Gamma-aminobutyrate transaminase POP2, mitochondrial (POP2), Arabidopsis thaliana

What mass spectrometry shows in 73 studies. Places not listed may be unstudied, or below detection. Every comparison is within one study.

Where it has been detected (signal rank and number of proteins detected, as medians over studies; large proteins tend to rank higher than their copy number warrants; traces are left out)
  cell suspension culture; #120 of 4800 (1 study)
  leaf epidermis; #280 of 3700 (1 study)
  leaf epidermis (Arabidopsis thaliana with Fusarium graminearum); #290 of 3600 (1 study)
  root; #380 of 4800 (7 studies, 250 to 840)
  cultured cells; #330 of 3500 (3 studies, 150 to 1100)
  whole plant; #490 of 4600 (5 studies, 330 to 1900)
  seedling; #460 of 3900 (20 studies, middle half 390 to 660)
  mature pollen; #470 of 3700 (1 study)
  seedling (Arabidopsis thaliana with Actinacidiphila cocklensis); #410 of 2400 (1 study)
  seedling (Arabidopsis thaliana with Actinacidiphila bryophytorum); #430 of 2400 (1 study)
  rosette; #530 of 2500 (5 studies, 440 to 1400)
  leaf; #560 of 2500 (15 studies, middle half 490 to 650)
  leaf trichomes; #340 of 940 (1 study)
  shoot; #750 of 4400 (5 studies, 550 to 910)
  embryo; #520 of 1900 (1 study)
  seed; #500 of 1400 (3 studies, 460 to 580)
  dry seed; #830 of 2800 (1 study)

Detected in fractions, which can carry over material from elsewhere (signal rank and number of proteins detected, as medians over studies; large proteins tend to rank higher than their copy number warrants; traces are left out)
  cell suspension culture, soluble fraction; #60 of 6000 (1 study)
  pollen, mitochondria; #34 of 880 (1 study)
  hypocotyl, cytosol; #170 of 2900 (1 study)
  cotyledon, soluble fraction; #250 of 1800 (1 study)
  chloroplasts; #950 of 3700 (1 study)
  seed, monosomes; #1300 of 6300 (1 study)
  root, plasma membrane; #1100 of 4800 (1 study)
  seed, polysomes; #1400 of 5300 (1 study)

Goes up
  G. diazotrophicus PAL5 volatiles (21 days) vs no volatiles — roots of Arabidopsis thaliana seedlings — 2-fold (n=3)
  Cvi-0 vs Col-0, imbibed seeds, monosomal fraction — seeds of Arabidopsis thaliana accession Cvi-0 vs seeds of Arabidopsis thaliana accession Col-0 — 2.5-fold (n=3)
  carbon starvation vs control with carbon — Arabidopsis thaliana Col-0 plants — 2.3-fold (n=4)
  nitrogen starvation vs control with nitrogen — Arabidopsis thaliana Col-0 plants — 1.5-fold (n=4)
  carbon starvation vs control with carbon, in atg5 knockout — Arabidopsis thaliana plants — 1.8-fold (n=4)
  carbon starvation vs control with carbon, in atg7 knockout — Arabidopsis thaliana plants — 2-fold (n=4)
  carbon starvation vs control with carbon, in atg8 nine-gene mutant — Arabidopsis thaliana plants — 2-fold (n=4)

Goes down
  phosphate vs phosphate-starved — Arabidopsis thaliana suspension cell cultures — 1.7-fold (n=4)
  72 h vs 48 h after imbibition — seeds of Arabidopsis thaliana Col-0 — 2-fold (n=3)

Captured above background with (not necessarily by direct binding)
  IMTACT affinity-purified vs crude mitochondrial fraction, flower buds — mitochondria from flower buds of Arabidopsis thaliana expressing the IMTACT construct — 2.3-fold (n=4)
  mtIF3-HA pull-down vs wild-type control pull-down — anti-HA pull-downs from mitochondria purified from Arabidopsis thaliana — 2.9-fold (n=2)
  MTF BirA mitochondrial pull-down vs wild-type control pull-down — streptavidin pull-downs of mitochondria from Arabidopsis thaliana root cell cultures — 3.3-fold (n=3)
  mRACE pull-down of MTF-labelled mitochondria vs wild-type negative control, root cultures — mRACE affinity purifications from Arabidopsis thaliana root cultures — 3.2-fold (n=3)
  mRACE pull-down of MTF-labelled mitochondria vs wild-type negative control, seedlings — mRACE affinity purifications from seedlings of Arabidopsis thaliana — 3.1-fold (n=4)
  SWI3D-YFP pull-down vs YFP-only control — anti-GFP pull-downs from three-week-old Arabidopsis thaliana plants — 2.4-fold (n=3)
  Turbo-FMT pull-down vs Turbo-YFP pull-down — streptavidin pull-downs of biotinylated proteins from Arabidopsis thaliana seedlings — quantified only in Turbo-FMT (n=3)